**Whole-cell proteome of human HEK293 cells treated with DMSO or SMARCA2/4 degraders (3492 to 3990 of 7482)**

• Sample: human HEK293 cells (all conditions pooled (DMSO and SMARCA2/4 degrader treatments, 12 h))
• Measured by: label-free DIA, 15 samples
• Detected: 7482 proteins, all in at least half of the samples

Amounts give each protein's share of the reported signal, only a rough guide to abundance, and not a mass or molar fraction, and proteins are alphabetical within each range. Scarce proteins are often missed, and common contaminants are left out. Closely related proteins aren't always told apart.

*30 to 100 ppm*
Angio-associated migratory cell protein (AAMP); L-aminoadipate-semialdehyde dehydrogenase-phosphopantetheinyl transferase (AASDHPPT); Actin-binding LIM protein 1 (ABLIM1); Activator of basal transcription 1 (ABT1); Disintegrin and metalloproteinase domain-containing protein 15 (ADAM15); Disintegrin and metalloproteinase domain-containing protein 17 (ADAM17); 1-acyl-sn-glycerol-3-phosphate acyltransferase delta (AGPAT4); 1-acyl-sn-glycerol-3-phosphate acyltransferase epsilon (AGPAT5); Axin interactor, dorsalization-associated protein (AIDA); Adenylate kinase isoenzyme 6 (AK6).
Anaphase-promoting complex subunit 1 (ANAPC1); Apolipoprotein E (APOE); DCC-interacting protein 13-alpha (APPL1); Aprataxin (APTX); Arfaptin-1 (ARFIP1); AT-rich interactive domain-containing protein 3B (ARID3B); Protein ARK2N (ARK2N); ADP-ribosylation factor-like protein 2-binding protein (ARL2BP); Damage-control phosphatase ARMT1 (ARMT1); Autophagy-related protein 13 (ATG13).
Autophagy-related protein 9A (ATG9A); Calcium-transporting ATPase type 2C member 1 (ATP2C1); Copper-transporting ATPase 1 (ATP7A); Attractin (ATRN); BAR/IMD domain-containing adapter protein 2 (BAIAP2); BAR/IMD domain-containing adapter protein 2-like 1 (BAIAP2L1); B-cell receptor-associated protein 29 (BCAP29); RecQ-like DNA helicase BLM (BLM); BLOC-1-related complex subunit 6 (BORCS6); 3'(2'),5'-bisphosphate nucleotidase 1 (BPNT1).
Breast cancer type 1 susceptibility protein (BRCA1); Peregrin (BRPF1); TATA-binding protein-associated factor 172 (BTAF1); BUD13 homolog (BUD13); Protein Njmu-R1 (C17orf75); C2 domain-containing protein 5 (C2CD5); VWFA and cache domain-containing protein 1 (CACHD1); Soluble calcium-activated nucleotidase 1 (CANT1); Adenylyl cyclase-associated protein 2 (CAP2); Histone-arginine methyltransferase CARM1 (CARM1).
Caveolin-2 (CAV2); Coiled-coil domain-containing protein 6 (CCDC6); Coiled-coil domain-containing protein 7 (CCDC7); CCN family member 1 (CCN1); Cyclin-Y (CCNY); Lymphocyte function-associated antigen 3 (CD58); Cell division cycle protein 20 homolog (CDC20); Sororin (CDCA5); Cyclin-dependent kinase 5 (CDK5); Phosphatidate cytidylyltransferase 1 (CDS1).
Centrosomal protein of 131 kDa (CEP131); Centrosomal protein of 170 kDa (CEP170); Small ribosomal subunit protein mS37 (CHCHD1); Chromodomain-helicase-DNA-binding protein 3 (CHD3); Charged multivesicular body protein 2b (CHMP2B); Charged multivesicular body protein 3 (CHMP3); Cholinephosphotransferase 1 (CHPT1); CAP-Gly domain-containing linker protein 1 (CLIP1); Nuclear envelope phosphatase-regulatory subunit 1 (CNEP1R1); Calponin-2 (CNN2).
CCR4-NOT transcription complex subunit 9 (CNOT9); Protein cordon-bleu (COBL); Catechol O-methyltransferase domain-containing protein 1 (COMTD1); COP9 signalosome complex subunit 7a (COPS7A); COP9 signalosome complex subunit 7b (COPS7B); Coronin-7 (CORO7); Coactosin-like protein (COTL1); Cytochrome c oxidase assembly protein COX11, mitochondrial (COX11); Copine-2 (CPNE2); Carnitine O-acetyltransferase (CRAT).
Peroxisomal carnitine O-octanoyltransferase (CROT); Casein kinase I isoform delta (CSNK1D); Cystatin-C (CST3); Cleavage stimulation factor subunit 2 tau variant (CSTF2T); Transcriptional repressor CTCF (CTCF); CTP synthase 2 (CTPS2); Pre-mRNA-splicing factor CWC22 homolog (CWC22); CWF19-like protein 1 (CWF19L1); Cytoplasmic FMR1-interacting protein 2 (CYFIP2); CXXC motif containing zinc binding protein (CZIB).
Dynactin subunit 4 (DCTN4); Probable ATP-dependent RNA helicase DDX10 (DDX10); DNA fragmentation factor subunit alpha (DFFA); Microprocessor complex subunit DGCR8 (DGCR8); Dehydrodolichyl diphosphate synthase complex subunit DHDDS (DHDDS); ATP-dependent DNA/RNA helicase DHX36 (DHX36); Dystrophin (DMD); DnaJ homolog subfamily C member 5 (DNAJC5); Dynamin-1 (DNM1); Dymeclin (DYM).
Ephrin-B2 (EFNB2); Epidermal growth factor receptor (EGFR); Egl nine homolog 1 (EGLN1); Peroxisomal bifunctional enzyme (EHHADH); Translation initiation factor eIF2B subunit delta (EIF2B4); Endonuclease G, mitochondrial (ENDOG); Alpha-endosulfine (ENSA); ENSEMBL:ENSBTAP00000006074; Band 4.1-like protein 5 (EPB41L5); Ephrin type-B receptor 4 (EPHB4).
Epidermal growth factor receptor substrate 15 (EPS15); Endoplasmic reticulum aminopeptidase 2 (ERAP2); Receptor tyrosine-protein kinase erbB-2 (ERBB2); Exosome complex component RRP40 (EXOSC3); Protein FAM32A (FAM32A); Protein FAM3A (FAM3A); Phenylalanine--tRNA ligase, mitochondrial (FARS2); F-box only protein 28 (FBXO28); Four and a half LIM domains protein 2 (FHL2); Acidic fibroblast growth factor intracellular-binding protein (FIBP).
Acyl-coenzyme A diphosphatase FITM2 (FITM2); Choline/ethanolamine transporter FLVCR1 (FLVCR1); Formin-binding protein 4 (FNBP4); Forkhead box protein K1 (FOXK1); Ferritin heavy chain (FTH1); N-acetylgalactosamine-6-sulfatase (GALNS); Glutamine amidotransferase-like class 1 domain-containing protein 1 (GATD1); Glutamate--cysteine ligase catalytic subunit (GCLC); Guided entry of tail-anchored proteins factor 1 (GET1); Golgi to ER traffic protein 4 homolog (GET4).
D-glucuronyl C5-epimerase (GLCE); Golgi-associated plant pathogenesis-related protein 1 (GLIPR2); Golgin subfamily A member 4 (GOLGA4); Golgin subfamily A member 7 (GOLGA7); Golgi pH regulator A (GPR89A/GPR89B); GrpE protein homolog 2, mitochondrial (GRPEL2); Glutathione synthetase (GSS); Transcription initiation factor IIB (GTF2B); 5-taurinomethyluridine-[tRNA] synthase subunit GTPB3, mitochondrial (GTPBP3); HLA class II histocompatibility antigen, DQ beta 1 chain (HLA-DQB1).
Heterogeneous nuclear ribonucleoprotein L-like (HNRNPLL); Isoamyl acetate-hydrolyzing esterase 1 homolog (IAH1); Gamma-interferon-inducible protein 16 (IFI16); Inositol polyphosphate-5-phosphatase A (INPP5A); Inositol polyphosphate 5-phosphatase K (INPP5K); Integrator complex subunit 4 (INTS4); Integrator complex subunit 7 (INTS7); Integrator complex subunit 8 (INTS8); Pre-mRNA-splicing factor ISY1 homolog (ISY1); Inosine triphosphate pyrophosphatase (ITPA).
Intersectin-1 (ITSN1); Tyrosine-protein kinase JAK1 (JAK1); Jupiter microtubule associated homolog 2 (JPT2); Protein JTB (JTB); KH domain-containing, RNA-binding, signal transduction-associated protein 3 (KHDRBS3); Kinesin-like protein KIF18B (KIF18B); Kinesin-like protein KIF1A (KIF1A); Small kinetochore-associated protein (KNSTRN); Endoribonuclease LACTB2 (LACTB2); LETM1 domain-containing protein 1 (LETMD1).
Legumain (LGMN); Leucine-rich repeat-containing protein 1 (LRRC1); Volume-regulated anion channel subunit LRRC8C (LRRC8C); Protein LZIC (LZIC); Mitochondrial assembly of ribosomal large subunit protein 1 (MALSU1); Mannosyl-oligosaccharide 1,2-alpha-mannosidase IB (MAN1A2); Microtubule-associated protein 2 (MAP2); Dual specificity mitogen-activated protein kinase kinase 2 (MAP2K2); Mitogen-activated protein kinase 14 (MAPK14); MAU2 chromatid cohesion factor homolog (MAU2).
Multiple coagulation factor deficiency protein 2 (MCFD2); Mediator of RNA polymerase II transcription subunit 14 (MED14); Mediator of RNA polymerase II transcription subunit 16 (MED16); Multiple epidermal growth factor-like domains protein 8 (MEGF8); Methionine aminopeptidase 2 (METAP2); Alpha-1,3-mannosyl-glycoprotein 2-beta-N-acetylglucosaminyltransferase (MGAT1); E3 ubiquitin-protein ligase MGRN1 (MGRN1); ATPase MORC2 (MORC2); M-phase phosphoprotein 6 (MPHOSPH6); Small ribosomal subunit protein bS18m (MRPS18C).
Methionine-R-sulfoxide reductase B3 (MSRB3); Mitochondrial fission regulator 1-like (MTFR1L); Metaxin-3 (MTX3); Condensin complex subunit 3 (NCAPG); Complex I intermediate-associated protein 30, mitochondrial (NDUFAF1); NHL repeat-containing protein 2 (NHLRC2); Protein Niban 1 (NIBAN1); Nucleoside diphosphate kinase 6 (NME6); BOS complex subunit NOMO3 (NOMO3); Kinetochore protein Nuf2 (NUF2).
Protein O-GlcNAcase (OGA); Prolyl 3-hydroxylase OGFOD1 (OGFOD1); Protein PAT1 homolog 1 (PATL1); Lymphokine-activated killer T-cell-originated protein kinase (PBK); Propionyl-CoA carboxylase alpha chain, mitochondrial (PCCA); Polycomb group RING finger protein 1 (PCGF1); Pericentriolar material 1 protein (PCM1); Pyridoxal kinase (PDXK); Retrotransposon-derived protein PEG10 (PEG10); Peroxisomal membrane protein PEX16 (PEX16).
Phosphorylated adapter RNA export protein (PHAX); Polyhomeotic-like protein 2 (PHC2); Type 1 phosphatidylinositol 4,5-bisphosphate 4-phosphatase (PIP4P1); Perilipin-3 (PLIN3); Plastin-1 (PLS1); Calcium-independent phospholipase A2-gamma (PNPLA8); DNA polymerase beta (POLB); DNA-directed RNA polymerase II subunit RPB4 (POLR2D); Nuclear envelope pore membrane protein POM 121C (POM121C); Peptidyl-prolyl cis-trans isomerase-like 3 (PPIL3).
Serine/threonine-protein phosphatase 6 regulatory subunit 1 (PPP6R1); cAMP-dependent protein kinase catalytic subunit alpha (PRKACA); Protein arginine N-methyltransferase 3 (PRMT3); Phosphatidylglycerophosphatase and protein-tyrosine phosphatase 1 (PTPMT1); Tyrosine-protein phosphatase non-receptor type 9 (PTPN9); Receptor-type tyrosine-protein phosphatase alpha (PTPRA); Receptor-type tyrosine-protein phosphatase F (PTPRF); Glycogen phosphorylase, liver form (PYGL); Queuine tRNA-ribosyltransferase catalytic subunit 1 (QTRT1); Ras-related protein Rab-24 (RAB24).
Rab GTPase-activating protein 1 (RABGAP1); Cell cycle checkpoint protein RAD1 (RAD1); Ran-binding protein 9 (RANBP9); Putative RNA-binding protein 15B (RBM15B); RNA-binding motif, single-stranded-interacting protein 2 (RBMS2); RNA binding motif protein, X-linked-like-1 (RBMXL1); REST corepressor 3 (RCOR3); Raftlin (RFTN1); Chaperone Ric-8A (RIC8A); E3 ubiquitin-protein ligase RING1 (RING1).
Ribonuclease H2 subunit A (RNASEH2A); E3 ubiquitin-protein ligase RNF25 (RNF25); mRNA-capping enzyme (RNGTT); RNA polymerase II-associated protein 3 (RPAP3); Ras-related protein R-Ras (RRAS); Ribosomal RNA-processing protein 8 (RRP8); RNA 3'-terminal phosphate cyclase (RTCA); Protein Smaug homolog 2 (SAMD4B); Deoxynucleoside triphosphate triphosphohydrolase SAMHD1 (SAMHD1); DNA-binding protein SATB2 (SATB2).
Sec1 family domain-containing protein 2 (SCFD2); Splicing regulator SDE2 (SDE2); Epimerase family protein SDR39U1 (SDR39U1); Protein transport protein Sec24A (SEC24A); Selenoprotein F (SELENOF); Septin-6 (SEPTIN6); Septin-8 (SEPTIN8); Leukocyte elastase inhibitor (SERPINB1); Serpin B9 (SERPINB9); Sideroflexin-3 (SFXN3).
SH3KBP1-binding protein 1 (SHKBP1); Leucine-rich repeat protein SHOC-2 (SHOC2); Nucleotide exchange factor SIL1 (SIL1); Solute carrier family 15 member 4 (SLC15A4); MFS-type transporter SLC18B1 (SLC18B1); Brain mitochondrial carrier protein 1 (SLC25A14); Zinc transporter 6 (SLC30A6); Acetyl-coenzyme A transporter 1 (SLC33A1); CMP-sialic acid transporter (SLC35A1); Y+L amino acid transporter 2 (SLC7A6).
Sodium/hydrogen exchanger 6 (SLC9A6); Pre-mRNA-splicing factor SLU7 (SLU7); Mothers against decapentaplegic homolog 3 (SMAD3); Mothers against decapentaplegic homolog 4 (SMAD4); U4/U6.U5 small nuclear ribonucleoprotein 27 kDa protein (SNRNP27); Sorting nexin-12 (SNX12); Sorting nexin-17 (SNX17); Sorting nexin-5 (SNX5); SPARC (SPARC); SPATS2-like protein (SPATS2L).
Kinetochore protein Spc24 (SPC24); Single-stranded DNA-binding protein 3 (SSBP3); Cohesin subunit SA-1 (STAG1); STAM-binding protein (STAMBP); StAR-related lipid transfer protein 7, mitochondrial (STARD7); Stimulator of interferon genes protein (STING1); Serine/threonine-protein kinase 38 (STK38); Serine/threonine-protein kinase 4 (STK4); Syntaxin-binding protein 1 (STXBP1); Sin3 histone deacetylase corepressor complex component SDS3 (SUDS3).
Pre-mRNA-splicing factor SYF2 (SYF2); Synemin (SYNM); Transmembrane anterior posterior transformation protein 1 homolog (TAPT1); TBC1 domain family member 10B (TBC1D10B); TBC1 domain family member 15 (TBC1D15); TBC1 domain family member 24 (TBC1D24); Translation machinery-associated protein 16 (TMA16); Transmembrane protein 185B (TMEM185B); Transmembrane protein 192 (TMEM192); Transmembrane protein 201 (TMEM201).
Transmembrane protein 87A (TMEM87A); TATA element modulatory factor (TMF1); 182 kDa tankyrase-1-binding protein (TNKS1BP1); Transportin-2 (TNPO2); Torsin-3A (TOR3A); Tumor protein D52 (TPD52); Tumor protein D53 (TPD52L1); TNF receptor-associated factor 2 (TRAF2); Trafficking protein particle complex subunit 5 (TRAPPC5); Transcription intermediary factor 1-alpha (TRIM24).
Tripartite motif-containing protein 26 (TRIM26); E3 ubiquitin-protein ligase TRIM33 (TRIM33); E3 ubiquitin-protein ligase TRIM4 (TRIM4); CCA tRNA nucleotidyltransferase 1, mitochondrial (TRNT1); Translin-associated protein X (TSNAX); Dual specificity protein kinase TTK (TTK); Protein tweety homolog 3 (TTYH3); Gamma-tubulin complex component 2 (TUBGCP2); Twinfilin-2 (TWF2); Uveal autoantigen with coiled-coil domains and ankyrin repeats (UACA).
Ubiquitin-like modifier-activating enzyme 6 (UBA6); (E3-independent) E2 ubiquitin-conjugating enzyme (UBE2O); Ubiquitin-conjugating enzyme E2 R2 (UBE2R2); UL16-binding protein 2 (ULBP2); Protein unc-119 homolog B (UNC119B); Vesicle transport protein USE1 (USE1); Upstream stimulatory factor 2 (USF2); Ubiquitin carboxyl-terminal hydrolase 33 (USP33); Vesicle-associated membrane protein 2 (VAMP2); Vacuolar protein sorting-associated protein 16 homolog (VPS16).
Vacuolar protein sorting-associated protein 26B (VPS26B); Serine/threonine-protein kinase VRK2 (VRK2); WASH complex subunit 2A (WASHC2A); WD repeat-containing protein 11 (WDR11); WD repeat-containing protein 44 (WDR44); WD repeat-containing protein 46 (WDR46); WD repeat-containing protein 70 (WDR70); YEATS domain-containing protein 4 (YEATS4); Zinc finger CCHC domain-containing protein 3 (ZCCHC3); Zinc finger MYM-type protein 2 (ZMYM2).
Zinc finger MYM-type protein 3 (ZMYM3); Zinc finger protein 148 (ZNF148); Zinc finger protein 281 (ZNF281); Zinc finger protein 592 (ZNF592); Zinc finger protein ZPR1 (ZPR1).

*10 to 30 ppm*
Protein AAR2 homolog (AAR2); Isobutyryl-CoA dehydrogenase, mitochondrial (ACAD8); Actin-related protein 10 (ACTR10); ATPase family gene 2 protein homolog A (AFG2A); Ferroptosis suppressor protein 1 (AIFM2); Androgen-induced gene 1 protein (AIG1); Proline-rich AKT1 substrate 1 (AKT1S1); Anaphase-promoting complex subunit 2 (ANAPC2); Ankyrin-3 (ANK3); Anthrax toxin receptor 1 (ANTXR1); Rho GTPase-activating protein 17 (ARHGAP17); Arpin (ARPIN); Beta-arrestin-2 (ARRB2); Protein ARV1 (ARV1); Splicing regulator ARVCF (ARVCF).
Activating signal cointegrator 1 complex subunit 1 (ASCC1); Cyclic AMP-dependent transcription factor ATF-6 beta (ATF6B); Aurora kinase A (AURKA); 2-oxoisovalerate dehydrogenase subunit beta, mitochondrial (BCKDHB); Biorientation of chromosomes in cell division protein 1-like 1 (BOD1L1); Calcium/calmodulin-dependent protein kinase type II subunit gamma (CAMK2G); Coiled-coil domain-containing protein 22 (CCDC22); Coiled-coil domain-containing protein 90B, mitochondrial (CCDC90B); Probable cytosolic iron-sulfur protein assembly protein CIAO1 (CIAO1); Bis(monoacylglycero)phosphate synthase CLN5 (CLN5); CKLF-like MARVEL transmembrane domain-containing protein 3 (CMTM3); CKLF-like MARVEL transmembrane domain-containing protein 6 (CMTM6); CCR4-NOT transcription complex subunit 11 (CNOT11); Collagen alpha-1(VI) chain (COL6A1); Cysteine-rich PDZ-binding protein (CRIPT).
Cullin-5 (CUL5); Dystroglycan 1 (DAG1); Death domain-associated protein 6 (DAXX); Acyl-CoA-binding protein (DBI); mRNA-decapping enzyme 1A (DCP1A); DNA damage-binding protein 2 (DDB2); ATP-dependent DNA helicase DDX31 (DDX31); Short-chain dehydrogenase/reductase 3 (DHRS3); DnaJ homolog subfamily B member 14 (DNAJB14); DnaJ homolog subfamily C member 13 (DNAJC13); Aspartyl aminopeptidase (DNPEP); D-aminoacyl-tRNA deacylase 1 (DTD1); Dual specificity protein phosphatase 12 (DUSP12); Eukaryotic translation initiation factor 2-alpha kinase 3 (EIF2AK3); Translation initiation factor eIF2B subunit epsilon (EIF2B5).
Eukaryotic translation initiation factor 2D (EIF2D); Eukaryotic initiation factor 4A-II (EIF4A2); EGF domain-specific O-linked N-acetylglucosamine transferase (EOGT); Glutamate-rich protein 5 (ERICH5); Protein FAM177A1 (FAM177A1); Tumor necrosis factor receptor superfamily member 6 (FAS); Fibronectin type III domain-containing protein 3B (FNDC3B); Forkhead box protein K2 (FOXK2); Furin (FURIN); Glutamate--cysteine ligase regulatory subunit (GCLM); Golgin subfamily A member 5 (GOLGA5); G patch domain-containing protein 4 (GPATCH4); G patch domain-containing protein 8 (GPATCH8); General transcription factor IIH subunit 2 (GTF2H2/GTF2H2C); G2 and S phase-expressed protein 1 (GTSE1).
Protein HGH1 homolog (HGH1); Porphobilinogen deaminase (HMBS); Iron-sulfur cluster co-chaperone protein HscB (HSCB); Huntingtin-interacting protein K (HYPK); Integrator complex subunit 10 (INTS10); Integrator complex subunit 12 (INTS12); Integrator complex subunit 5 (INTS5); Integrator complex subunit 9 (INTS9); Kinesin-like protein KIF20B (KIF20B); Kinesin-like protein KIF2C (KIF2C); LIM domain-binding protein 1 (LDB1); Leukocyte receptor cluster member 1 (LENG1); Mediator of RNA polymerase II transcription subunit 27 (MED27); Mediator of RNA polymerase II transcription subunit 4 (MED4); Mediator of RNA polymerase II transcription subunit 8 (MED8).
Sodium-dependent glucose transporter 1 (MFSD4B); Major facilitator superfamily domain-containing protein 8 (MFSD8); E3 ubiquitin-protein ligase makorin-2 (MKRN2); Myeloid leukemia factor 2 (MLF2); MMS19 nucleotide excision repair protein homolog (MMS19); 55 kDa erythrocyte membrane protein (MPP1); Large ribosomal subunit protein bL33m (MRPL33); Condensin-2 complex subunit G2 (NCAPG2); Nuclear receptor coactivator 6 (NCOA6); Negative elongation factor E (NELFE); Neurofibromin (NF1); Protein Niban 2 (NIBAN2); Nidogen-1 (NID1); NIF3-like protein 1 (NIF3L1); NK-tumor recognition protein (NKTR).
Non-structural maintenance of chromosomes element 3 homolog (NSMCE3); 7-methylguanosine phosphate-specific 5'-nucleotidase (NT5C3B); Cytosolic Fe-S cluster assembly factor NUBP2 (NUBP2); Iron-sulfur cluster transfer protein NUBPL (NUBPL); Protein numb homolog (NUMB); NTF2-related export protein 1 (NXT1); Obscurin-like protein 1 (OBSL1); Origin recognition complex subunit 3 (ORC3); Origin recognition complex subunit 4 (ORC4); tRNA N6-adenosine threonylcarbamoyltransferase (OSGEP); tRNA N6-adenosine threonylcarbamoyltransferase, mitochondrial (OSGEPL1); Programmed cell death protein 4 (PDCD4); Protein disulfide-isomerase A5 (PDIA5); PDZ domain-containing protein 8 (PDZD8); Protein PET100 homolog, mitochondrial (PET100).
CDP-diacylglycerol--glycerol-3-phosphate 3-phosphatidyltransferase, mitochondrial (PGS1); PHD finger protein 23 (PHF23); Phosphatidylinositol 4-phosphate 3-kinase C2 domain-containing subunit alpha (PIK3C2A); Phosphatidylserine decarboxylase proenzyme, mitochondrial (PISD); Phosphatidylinositol transfer protein alpha isoform (PITPNA); Arginine/serine-rich protein PNISR (PNISR); Probable thioesterase PNKD (PNKD); DNA polymerase alpha catalytic subunit (POLA1); DNA polymerase subunit gamma-1 (POLG); DNA polymerase subunit gamma-2 (POLG2); DNA-directed RNA polymerase I subunit RPA43 (POLR1F); DNA-directed RNA polymerase III subunit RPC3 (POLR3C); Ribonuclease P protein subunit p29 (POP4); Phosphoserine phosphatase (PSPH); Tyrosine-protein phosphatase non-receptor type 13 (PTPN13).
Pseudouridylate synthase 7 homolog (PUS7); RAD51-associated protein 1 (RAD51AP1); RNA-binding protein 7 (RBM7); Retinol dehydrogenase 10 (RDH10); Required for meiotic nuclear division protein 1 homolog (RMND1); Sacsin (SACS); Lathosterol oxidase (SC5D); N-terminal kinase-like protein (SCYL1); Succinate dehydrogenase cytochrome b560 subunit, mitochondrial (SDHC); Succinate dehydrogenase [ubiquinone] cytochrome b small subunit, mitochondrial (SDHD); Selenoprotein N (SELENON); Small EDRK-rich factor 2 (SERF2); Adapter SH3BGRL (SH3BGRL); SH3 domain-binding protein 4 (SH3BP4); Signal-induced proliferation-associated 1-like protein 3 (SIPA1L3).
Mitochondrial ornithine transporter 1 (SLC25A15); Solute carrier family 35 member E1 (SLC35E1); Stromal membrane-associated protein 1 (SMAP1); Serum response factor-binding protein 1 (SRFBP1); SLIT-ROBO Rho GTPase-activating protein 2 (SRGAP2); Serine/threonine-protein kinase 24 (STK24); Syntaxin-16 (STX16); Syntaxin-6 (STX6); Sushi domain-containing protein 5 (SUSD5); Small VCP/p97-interacting protein (SVIP); Tubulin-specific chaperone C (TBCC); Teneurin-3 (TENM3); Transmembrane protein 179B (TMEM179B); Trafficking protein particle complex subunit 1 (TRAPPC1); Trafficking protein particle complex subunit 4 (TRAPPC4).
Zinc finger protein RFP (TRIM27); tRNA (adenine(58)-N(1))-methyltransferase non-catalytic subunit TRM6 (TRMT6); Golgi apparatus membrane protein TVP23 homolog B (TVP23B); UDP-N-acetylhexosamine pyrophosphorylase (UAP1); Ubiquitin-conjugating enzyme E2 Q1 (UBE2Q1); Ubiquitin domain-containing protein 2 (UBTD2); UDP-glucose:glycoprotein glucosyltransferase 2 (UGGT2); Regulator of nonsense transcripts 3B (UPF3B); Cytochrome b-c1 complex subunit 6, mitochondrial (UQCRH); Ubiquitin carboxyl-terminal hydrolase 16 (USP16); Ubiquitin carboxyl-terminal hydrolase 30 (USP30); Vezatin (VEZT); Intermembrane lipid transfer protein VPS13A (VPS13A); Vacuolar protein sorting-associated protein 18 homolog (VPS18); Vacuolar protein sorting-associated protein 33A (VPS33A).
WD repeat-containing protein 75 (WDR75); Serine/threonine-protein kinase WNK1 (WNK1); Zinc finger CCHC domain-containing protein 17 (ZCCHC17); Zinc finger protein 24 (ZNF24); Zinc finger protein 318 (ZNF318); Zinc finger protein 579 (ZNF579); Zinc finger protein 593 (ZNF593); Zinc finger protein 830 (ZNF830); Zinc finger ZZ-type and EF-hand domain-containing protein 1 (ZZEF1).